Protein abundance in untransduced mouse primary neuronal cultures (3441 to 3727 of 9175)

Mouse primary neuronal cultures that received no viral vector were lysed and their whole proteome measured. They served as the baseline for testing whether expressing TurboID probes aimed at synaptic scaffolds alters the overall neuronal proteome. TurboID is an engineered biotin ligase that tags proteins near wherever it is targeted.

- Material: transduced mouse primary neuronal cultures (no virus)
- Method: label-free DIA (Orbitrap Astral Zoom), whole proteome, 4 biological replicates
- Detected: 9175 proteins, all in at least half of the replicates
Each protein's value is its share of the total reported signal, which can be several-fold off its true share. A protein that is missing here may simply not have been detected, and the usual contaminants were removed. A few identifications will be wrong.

rank,gene,accession,protein_name,share (ppm)
3441,Unc5c,O08747,Netrin receptor UNC5C,30
3442,Stk32c,Q8QZV4,Serine/threonine-protein kinase 32C,30
3443,Plpp1,Q61469,Phospholipid phosphatase 1,30
3444,Med12,A2AGH6,Mediator of RNA polymerase II transcription subunit 12,30
3445,Uqcc1,Q9CWU6,Ubiquinol-cytochrome c reductase complex assembly factor 1,30
3446,Trip11,Trip11,,30
3447,Pcna,P17918,Proliferating cell nuclear antigen,30
3448,Arfgap3,Q9D8S3,ADP-ribosylation factor GTPase-activating protein 3,30
3449,Dpf2,Q61103,Zinc finger protein ubi-d4,30
3450,Ube3b,Q9ES34,Ubiquitin-protein ligase E3B,30
3451,Sphk2,Q9JIA7,Sphingosine kinase 2,30
3452,Afg1l,Q3V384,AFG1-like ATPase,30
3453,Lnpep,Q8C129,Leucyl-cystinyl aminopeptidase,30
3454,Ctc1,Q5SUQ9,CST complex subunit CTC1,30
3455,Ttpal,Q9D3D0,Alpha-tocopherol transfer protein-like,30
3456,Vamp4,O70480,Vesicle-associated membrane protein 4,30
3457,Arhgap21,Q6DFV3,Rho GTPase-activating protein 21,30
3458,Kif3c,O35066,Kinesin-like protein KIF3C,30
3459,Rcan2,Q9JHG2,Calcipressin-2,30
3460,Rsl1d1,Q8BVY0,Ribosomal L1 domain-containing protein 1,30
3461,Pgs1,Q8BHF7,"CDP-diacylglycerol--glycerol-3-phosphate 3-phosphatidyltransferase, mitochondrial",30
3462,Mrps10,Q80ZK0,Small ribosomal subunit protein uS10m,30
3463,Ranbp9,P69566,Ran-binding protein 9,30
3464,Ttl,P38585,Tubulin--tyrosine ligase,30
3465,Chmp2b,Q8BJF9,Charged multivesicular body protein 2b,30
3466,Sfswap,Q3USH5,"Splicing factor, suppressor of white-apricot homolog",30
3467,Trim35,Q8C006,E3 ubiquitin-protein ligase TRIM35,30
3468,Ei24,Q61070,Etoposide-induced protein 2.4,30
3469,Ppm1g,Q61074,Protein phosphatase 1G,30
3470,Wdr73,Q9CWR1,Integrator complex assembly factor WDR73,29
3471,Proser1,Q5PRE5,Proline and serine-rich protein 1,29
3472,Ufc1,Q9CR09,Ubiquitin-fold modifier-conjugating enzyme 1,29
3473,Znf346,Q9R0B7,Zinc finger protein 346,29
3474,Kcnd2,Q9Z0V2,A-type voltage-gated potassium channel KCND2,29
3475,Stambp,Q9CQ26,STAM-binding protein,29
3476,Clip3,B9EHT4,CAP-Gly domain-containing linker protein 3,29
3477,Seh1l,Q8R2U0,Nucleoporin SEH1,29
3478,Tmem214,Q8BM55,Transmembrane protein 214,29
3479,Csnk1e,Q9JMK2,Casein kinase I isoform epsilon,29
3480,Dnajc14,Q921R4,DnaJ homolog subfamily C member 14,29
3481,Sema4b,Q62179,Semaphorin-4B,29
3482,Cept1,Q8BGS7,Choline/ethanolaminephosphotransferase 1,29
3483,Enah,Q03173,Protein enabled homolog,29
3484,Gpx1,P11352,Glutathione peroxidase 1,29
3485,Limk2,O54785,LIM domain kinase 2,29
3486,Pdk2,Q9JK42,"[Pyruvate dehydrogenase (acetyl-transferring)] kinase isozyme 2, mitochondrial",29
3487,Fchsd2,Q3USJ8,F-BAR and double SH3 domains protein 2,29
3488,Sh2b1,Q91ZM2,SH2B adapter protein 1,29
3489,Stxbp5l,Q5DQR4,Syntaxin-binding protein 5-like,29
3490,Commd7,Q8BG94,COMM domain-containing protein 7,29
3491,Tes,P47226,Testin,29
3492,Csmd1,Q923L3,CUB and sushi domain-containing protein 1,29
3493,Atp5if1,O35143,"ATPase inhibitor, mitochondrial",29
3494,Ap3s2,Q8BSZ2,AP-3 complex subunit sigma-2,29
3495,Stk19,Stk19,,29
3496,Chek1,O35280,Serine/threonine-protein kinase Chk1,29
3497,Ndufb1,P0DN34,NADH dehydrogenase [ubiquinone] 1 beta subcomplex subunit 1,29
3498,Czib,Q8BHG2,CXXC motif containing zinc binding protein,29
3499,Ndrg2,Q9QYG0,Protein NDRG2,29
3500,Adgrl3,Q80TS3,Adhesion G protein-coupled receptor L3,29
3501,Arhgap33,Q80YF9,Rho GTPase-activating protein 33,29
3502,Gabra4,Q9D6F4,Gamma-aminobutyric acid receptor subunit alpha-4,29
3503,Brd3,Q8K2F0,Bromodomain-containing protein 3,29
3504,Bmp3,Q8BHE5,Bone morphogenetic protein 3,29
3505,Cox6a1,P43024,"Cytochrome c oxidase subunit 6A1, mitochondrial",29
3506,Gsdme,Q9Z2D3,Gasdermin-E,29
3507,Tomm40l,Q9CZR3,Mitochondrial import receptor subunit TOM40B,29
3508,Cfap20,Q8BTU1,Cilia- and flagella-associated protein 20,29
3509,Pdpk1,Q9Z2A0,3-phosphoinositide-dependent protein kinase 1,29
3510,Stau2,Q8CJ67,Double-stranded RNA-binding protein Staufen homolog 2,29
3511,Slc2a13,Q3UHK1,Proton myo-inositol cotransporter,29
3512,Icam5,Q60625,Intercellular adhesion molecule 5,29
3513,Emc10,Q3TAS6,ER membrane protein complex subunit 10,29
3514,Cebpz,P53569,CCAAT/enhancer-binding protein zeta,29
3515,Znf511,Q6P0X2,Zinc finger protein 511,29
3516,C4b,P01029,Complement C4-B,29
3517,Retreg3,Q9CQV4,Reticulophagy regulator 3,29
3518,Tmem87a,Q8BXN9,Transmembrane protein 87A,29
3519,Maged1,Q9QYH6,Melanoma-associated antigen D1,29
3520,Gpcpd1,Q8C0L9,Glycerophosphocholine phosphodiesterase GPCPD1,29
3521,Ints8,Q80V86,Integrator complex subunit 8,29
3522,Kdm3b,Q6ZPY7,Lysine-specific demethylase 3B,29
3523,Kcnc1,P15388,Voltage-gated potassium channel KCNC1,29
3524,Anxa3,O35639,Annexin A3,29
3525,Rrm1,P07742,Ribonucleoside-diphosphate reductase large subunit,29
3526,Arid1b,E9Q4N7,AT-rich interactive domain-containing protein 1B,29
3527,Agap1,Q8BXK8,"Arf-GAP with GTPase, ANK repeat and PH domain-containing protein 1",29
3528,Msto1,Q2YDW2,Protein misato homolog 1,29
3529,Slc29a2,Q61672,Equilibrative nucleoside transporter 2,29
3530,Ppp2r2d,Q925E7,Serine/threonine-protein phosphatase 2A 55 kDa regulatory subunit B delta isoform,29
3531,Ddx47,Q9CWX9,Probable ATP-dependent RNA helicase DDX47,29
3532,Rab11fip5,Q8R361,Rab11 family-interacting protein 5,29
3533,Myo1c,Q9WTI7,Unconventional myosin-Ic,29
3534,Ascc2,Q91WR3,Activating signal cointegrator 1 complex subunit 2,29
3535,Dync2i2,Q5U4F6,Cytoplasmic dynein 2 intermediate chain 2,28
3536,Wdr26,Q8C6G8,WD repeat-containing protein 26,28
3537,Asb1,Q9WV74,Ankyrin repeat and SOCS box protein 1,28
3538,Dpf1,Q9QX66,Zinc finger protein neuro-d4,28
3539,Mrm1,Q99J25,"rRNA methyltransferase 1, mitochondrial",28
3540,Wdr55,Q9CX97,WD repeat-containing protein 55,28
3541,Cox6b1,P56391,Cytochrome c oxidase subunit 6B1,28
3542,R3hdm1,R3hdm1,,28
3543,Ttc4,Q8R3H9,Tetratricopeptide repeat protein 4,28
3544,Rfx1,P48377,MHC class II regulatory factor RFX1,28
3545,Reln,Q60841,Reelin,28
3546,Lama5,Q61001,Laminin subunit alpha-5,28
3547,Bcl2l13,P59017,Bcl-2-like protein 13,28
3548,Frmd5,Q6P5H6,FERM domain-containing protein 5,28
3549,Timm23,Q9WTQ8,Mitochondrial import inner membrane translocase subunit Tim23,28
3550,Pitpnm2,Q6ZPQ6,Membrane-associated phosphatidylinositol transfer protein 2,28
3551,Sqstm1,Q64337,Sequestosome-1,28
3552,Rabl6,Q5U3K5,Rab-like protein 6,28
3553,Ppp4c,P97470,Serine/threonine-protein phosphatase 4 catalytic subunit,28
3554,Mrpl16,Q99N93,Large ribosomal subunit protein uL16m,28
3555,Armh3,Q6PD19,Armadillo-like helical domain-containing protein 3,28
3556,Dnajb1,Q9QYJ3,DnaJ homolog subfamily B member 1,28
3557,Gramd4,Q8CB44,GRAM domain-containing protein 4,28
3558,Mrps11,Q9DCA2,Small ribosomal subunit protein uS11m,28
3559,Dolpp1,Q9JMF7,Dolichyldiphosphatase 1,28
3560,Tpm3-rs7,Tpm3-rs7,,28
3561,Ralyl,Q8BTF8,RNA-binding Raly-like protein,28
3562,Mtmr2,Q9Z2D1,"Phosphatidylinositol-3,5-bisphosphate 3-phosphatase MTMR2",28
3563,Trappc14,Q3UTZ3,Trafficking protein particle complex subunit 14,28
3564,Med6,Q921D4,Mediator of RNA polymerase II transcription subunit 6,28
3565,Exoc6,Q8R313,Exocyst complex component 6,28
3566,Fry,E9Q8I9,Protein furry homolog,28
3567,Osbpl9,A2A8Z1,Oxysterol-binding protein-related protein 9,28
3568,Qki,Q9QYS9,KH domain-containing RNA-binding protein QKI,28
3569,Tnr,Q8BYI9,Tenascin-R,28
3570,Ppm1l,Q8BHN0,Protein phosphatase 1L,28
3571,Chd3,Chd3,,28
3572,Scpep1,Q920A5,Retinoid-inducible serine carboxypeptidase,28
3573,Grhpr,Q91Z53,Glyoxylate reductase/hydroxypyruvate reductase,28
3574,Hint2,Q9D0S9,Adenosine 5'-monophosphoramidase HINT2,28
3575,Rgs3,Q9DC04,Regulator of G-protein signaling 3,28
3576,Plekha6,Q7TQG1,Pleckstrin homology domain-containing family A member 6,28
3577,Cry2,Q9R194,Cryptochrome-2,28
3578,Clk3,O35492,Dual specificity protein kinase CLK3,28
3579,Prex1,Q69ZK0,"Phosphatidylinositol 3,4,5-trisphosphate-dependent Rac exchanger 1 protein",28
3580,Slit2,Q9R1B9,Slit homolog 2 protein,28
3581,Naa30,Q8CES0,N-alpha-acetyltransferase 30,28
3582,Lmbrd1,Q8K0B2,Lysosomal cobalamin transport escort protein LMBD1,28
3583,Cab39l,Q9DB16,Calcium-binding protein 39-like,28
3584,Raf1,Q99N57,RAF proto-oncogene serine/threonine-protein kinase,28
3585,Actn2,Q9JI91,Alpha-actinin-2,28
3586,Bltp1,A2AAE1,Bridge-like lipid transfer protein family member 1,28
3587,Crkl,P47941,Crk-like protein,28
3588,Wdfy2,Q8BUB4,WD repeat and FYVE domain-containing protein 2,28
3589,Spata2,Q8K004,Spermatogenesis-associated protein 2,28
3590,Rbm26,Q6NZN0,RNA-binding protein 26,28
3591,1810024B03Rik,1810024B03Rik,,28
3592,Tdrd7,Q8K1H1,Tudor domain-containing protein 7,28
3593,G6pc3,Q6NSQ9,Glucose-6-phosphatase 3,28
3594,Golga2,Q921M4,Golgin subfamily A member 2,28
3595,Terf2,O35144,Telomeric repeat-binding factor 2,28
3596,Gorab,Q8BRM2,RAB6-interacting golgin,28
3597,Dgki,D3YWQ0,Diacylglycerol kinase iota,27
3598,Tbc1d17,Q8BYH7,TBC1 domain family member 17,27
3599,Ndufaf3,Q9JKL4,NADH dehydrogenase [ubiquinone] 1 alpha subcomplex assembly factor 3,27
3600,Lias,Q99M04,"Lipoyl synthase, mitochondrial",27
3601,Bud31,Q6PGH1,Protein BUD31 homolog,27
3602,Syne2,Q6ZWQ0,Nesprin-2,27
3603,Gpr162,Q3UN16,Probable G-protein coupled receptor 162,27
3604,Pikfyve,Q9Z1T6,1-phosphatidylinositol 3-phosphate 5-kinase,27
3605,Phf6,Q9D4J7,PHD finger protein 6,27
3606,Zfp358,Zfp358,,27
3607,Tbc1d13,Q8R3D1,TBC1 domain family member 13,27
3608,Cog6,Q8R3I3,Conserved oligomeric Golgi complex subunit 6,27
3609,Nudt9,Q8BVU5,"ADP-ribose pyrophosphatase, mitochondrial",27
3610,Ptcd1,Q8C2E4,"Pentatricopeptide repeat-containing protein 1, mitochondrial",27
3611,Supv3l1,Q80YD1,"ATP-dependent RNA helicase SUPV3L1, mitochondrial",27
3612,Dok6,Q2MHE5,Docking protein 6,27
3613,Rptor,Q8K4Q0,Regulatory-associated protein of mTOR,27
3614,Mmab,Q9D273,Corrinoid adenosyltransferase MMAB,27
3615,Mios,Q8VE19,GATOR2 complex protein MIOS,27
3616,Eci1,P42125,"Enoyl-CoA delta isomerase 1, mitochondrial",27
3617,Wdr33,Q8K4P0,pre-mRNA 3' end processing protein WDR33,27
3618,Rab3d,P35276,Ras-related protein Rab-3D,27
3619,Dnajc3,Q91YW3,DnaJ homolog subfamily C member 3,27
3620,Cmpk2,Q3U5Q7,"UMP-CMP kinase 2, mitochondrial",27
3621,Ankh,Q9JHZ2,Mineralization regulator ANKH,27
3622,Wdtc1,Q80ZK9,WD and tetratricopeptide repeats protein 1,27
3623,Trim23,Q8BGX0,E3 ubiquitin-protein ligase TRIM23,27
3624,Ptpmt1,Q66GT5,Phosphatidylglycerophosphatase and protein-tyrosine phosphatase 1,27
3625,Arhgap5,P97393,Rho GTPase-activating protein 5,27
3626,Nit2,Q9JHW2,Omega-amidase NIT2,27
3627,Pelo,Q80X73,Protein pelota homolog,27
3628,Trhde,Q8K093,Thyrotropin-releasing hormone-degrading ectoenzyme,27
3629,Spats2,Q8K1N4,Spermatogenesis-associated serine-rich protein 2,27
3630,Fmnl2,A2APV2,Formin-like protein 2,27
3631,Tmem70,Q921N7,"Transmembrane protein 70, mitochondrial",27
3632,Pak6,Q3ULB5,Serine/threonine-protein kinase PAK 6,27
3633,Arfgap2,Q99K28,ADP-ribosylation factor GTPase-activating protein 2,27
3634,Zc3h7b,Zc3h7b,,27
3635,Ubqln2,Q9QZM0,Ubiquilin-2,27
3636,Ptdss2,Q9Z1X2,Phosphatidylserine synthase 2,27
3637,Acad8,Q9D7B6,"Isobutyryl-CoA dehydrogenase, mitochondrial",27
3638,Mmgt1,Q8K273,ER membrane protein complex subunit 5,27
3639,Gtf3c4,Q8BMQ2,General transcription factor 3C polypeptide 4,27
3640,Kbtbd11,Q8BNW9,Kelch repeat and BTB domain-containing protein 11,27
3641,Lrrc24,Q8BHA1,Leucine-rich repeat-containing protein 24,27
3642,Med7,Q9CZB6,Mediator of RNA polymerase II transcription subunit 7,27
3643,Hexa,P29416,Beta-hexosaminidase subunit alpha,27
3644,Cnot2,Q8C5L3,CCR4-NOT transcription complex subunit 2,27
3645,Anapc4,Q91W96,Anaphase-promoting complex subunit 4,27
3646,Hnmt,Q91VF2,Histamine N-methyltransferase,27
3647,Mapk9,Q9WTU6,Mitogen-activated protein kinase 9,27
3648,Cpt1c,Q8BGD5,Palmitoyl thioesterase CPT1C,27
3649,Maip1,Q8BHE8,"m-AAA protease-interacting protein 1, mitochondrial",27
3650,Fat4,Q2PZL6,Protocadherin Fat 4,27
3651,Champ1,Q8K327,Chromosome alignment-maintaining phosphoprotein 1,27
3652,Flnb,Q80X90,Filamin-B,27
3653,Cpsf1,Q9EPU4,Cleavage and polyadenylation specificity factor subunit 1,27
3654,Dnajc19,Q9CQV7,Mitochondrial import inner membrane translocase subunit TIM14,27
3655,Golga5,Q9QYE6,Golgin subfamily A member 5,27
3656,Wtap,Q9ER69,Pre-mRNA-splicing regulator WTAP,27
3657,Pdxdc1,Q99K01,Pyridoxal-dependent decarboxylase domain-containing protein 1,27
3658,Emc6,Q9CQW0,ER membrane protein complex subunit 6,27
3659,Dpys,Q9EQF5,Dihydropyrimidinase,27
3660,Acbd3,Q8BMP6,Golgi resident protein GCP60,27
3661,Slc25a44,Q8BGF9,Solute carrier family 25 member 44,27
3662,Slc66a2,Q80XM9,Solute carrier family 66 member 2,27
3663,Sulf2,Q8CFG0,Extracellular sulfatase Sulf-2,27
3664,Taok2,Q6ZQ29,Serine/threonine-protein kinase TAO2,27
3665,Jmjd6,Q9ERI5,Bifunctional arginine demethylase and lysyl-hydroxylase JMJD6,27
3666,Pde1a,Q61481,"Dual specificity calcium/calmodulin-dependent 3',5'-cyclic nucleotide phosphodiesterase 1A",27
3667,Arvcf,P98203,Splicing regulator ARVCF,27
3668,Pheta1,Q8BH49,Sesquipedalian-1,27
3669,Rpa1,Q8VEE4,Replication protein A 70 kDa DNA-binding subunit,27
3670,Pard3,Q99NH2,Partitioning defective 3 homolog,27
3671,Ubqln1,Q8R317,Ubiquilin-1,27
3672,Nup133,Q8R0G9,Nuclear pore complex protein Nup133,27
3673,Asap1,Q9QWY8,"Arf-GAP with SH3 domain, ANK repeat and PH domain-containing protein 1",27
3674,Erlin1,Q91X78,Erlin-1,27
3675,Kdm5b,Q80Y84,Lysine-specific demethylase 5B,27
3676,Smarcal1,Q8BJL0,SWI/SNF-related matrix-associated actin-dependent regulator of chromatin subfamily A-like protein 1,26
3677,Fat1,Fat1,,26
3678,Celf5,Celf5,,26
3679,Rpl22l1,Q9D7S7,Ribosomal protein eL22-like 1,26
3680,Pip4k2a,O70172,Phosphatidylinositol 5-phosphate 4-kinase type-2 alpha,26
3681,Rspo2,Q8BFU0,R-spondin-2,26
3682,Kcna6,Q61923,Potassium voltage-gated channel subfamily A member 6,26
3683,Ubxn2b,Q0KL01,UBX domain-containing protein 2B,26
3684,Tsfm,Q9CZR8,"Elongation factor Ts, mitochondrial",26
3685,Eml2,Q7TNG5,Echinoderm microtubule-associated protein-like 2,26
3686,Arih2,Q9Z1K6,E3 ubiquitin-protein ligase ARIH2,26
3687,Gpr89,Q8BS95,Golgi pH regulator,26
3688,St8sia3,Q64689,"Alpha-N-acetylneuraminate alpha-2,8-sialyltransferase ST8SIA3",26
3689,Hars2,Q99KK9,"Histidine--tRNA ligase, mitochondrial",26
3690,Fam136a,Q9CR98,Protein FAM136A,26
3691,Mlycd,Q99J39,"Malonyl-CoA decarboxylase, mitochondrial",26
3692,Rbbp5,Q8BX09,Retinoblastoma-binding protein 5,26
3693,Gfm1,Q8K0D5,"Elongation factor G, mitochondrial",26
3694,Edf1,Q9JMG1,Endothelial differentiation-related factor 1,26
3695,Snx16,Q8C080,Sorting nexin-16,26
3696,Hbs1l,Q69ZS7,HBS1-like protein,26
3697,Nptx2,O70340,Neuronal pentraxin-2,26
3698,Snu13,Q9D0T1,NHP2-like protein 1,26
3699,Tmem167b,Q80X45,Protein kish-B,26
3700,Rint1,Q8BZ36,RAD50-interacting protein 1,26
3701,Cbx1,P83917,Chromobox protein homolog 1,26
3702,Ablim2,Q8BL65,Actin-binding LIM protein 2,26
3703,Cntn5,P68500,Contactin-5,26
3704,Wdr91,Q7TMQ7,WD repeat-containing protein 91,26
3705,Shank3,Q4ACU6,SH3 and multiple ankyrin repeat domains protein 3,26
3706,Rmc1,Q8VC42,Regulator of MON1-CCZ1 complex,26
3707,Btf3l4,Q9CQH7,Transcription factor BTF3 homolog 4,26
3708,Rhot2,Q8JZN7,Mitochondrial Rho GTPase 2,26
3709,Flad1,Q8R123,FAD synthase,26
3710,Ube2q1,Q7TSS2,Ubiquitin-conjugating enzyme E2 Q1,26
3711,Riox1,Q9JJF3,Ribosomal oxygenase 1,26
3712,Nars2,Q8BGV0,Asparaginyl-tRNA synthetase,26
3713,Rcor1,Q8CFE3,REST corepressor 1,26
3714,Pdcd2,P46718,Programmed cell death protein 2,26
3715,Dars2,Q8BIP0,"Aspartate--tRNA ligase, mitochondrial",26
3716,Rasa3,Q60790,Ras GTPase-activating protein 3,26
3717,Ergic2,Q9CR89,Endoplasmic reticulum-Golgi intermediate compartment protein 2,26
3718,Magi3,Q9EQJ9,"Membrane-associated guanylate kinase, WW and PDZ domain-containing protein 3",26
3719,Fkbp5,Q64378,Peptidyl-prolyl cis-trans isomerase FKBP5,26
3720,Dnajb5,O89114,DnaJ homolog subfamily B member 5,26
3721,Vrk1,Q80X41,Serine/threonine-protein kinase VRK1,26
3722,Ppp1r12c,Q3UMT1,Protein phosphatase 1 regulatory subunit 12C,26
3723,Tcf4,Q60722,Transcription factor 4,26
3724,Pcdhac2,Pcdhac2,,26
3725,Wipf2,Q6PEV3,WAS/WASL-interacting protein family member 2,26
3726,Pkp1,P97350,Plakophilin-1,26
3727,Cit,P49025,Citron Rho-interacting kinase,26